== Concanamycin A versus DMSO in wild-type Saccharomyces cerevisiae grown with added leucine: whole-cell metabolites ==

Wild-type budding yeast were grown in synthetic dextrose medium supplemented with leucine. Cells were treated with concanamycin A, a specific inhibitor of the vacuolar H+-ATPase that blocks vacuolar acidification and the proton-driven storage of amino acids in the vacuole, or with DMSO as the solvent control. Polar metabolites were measured by GC-MS after silylation.

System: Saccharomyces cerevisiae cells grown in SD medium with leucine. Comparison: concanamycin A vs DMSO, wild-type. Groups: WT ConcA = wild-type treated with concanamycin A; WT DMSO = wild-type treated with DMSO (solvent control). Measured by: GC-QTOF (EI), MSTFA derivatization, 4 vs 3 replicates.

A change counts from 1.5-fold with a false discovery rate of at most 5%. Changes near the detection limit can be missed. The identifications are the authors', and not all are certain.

Of 76 compounds compared, 3 were higher and 6 lower in “WT ConcA” than in “WT DMSO”.

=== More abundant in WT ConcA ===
name,fold,consistent_replicates,q
Threitol,2.8x,4/4,0.005
Malic acid,1.8x,4/4,0.05
Ribitol,1.7x,4/4,0.05

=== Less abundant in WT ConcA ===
molecule,fold,consistent_replicates,q
Hypoxanthine,22x,2/2,0.005
Ornithine,6.6x,3/3,0.005
Lysine,5.2x,4/4,0.02
Inosine,3.9x,2/2,0.02
Palmitic acid,2.8x,4/4,0.02
Stearic acid,2.7x,4/4,0.02

The basic amino acids lysine and ornithine, which yeast normally sequester in the acidic vacuole, fall sharply with V-ATPase inhibition. The purine catabolites hypoxanthine and inosine also drop strongly, while malic acid rises.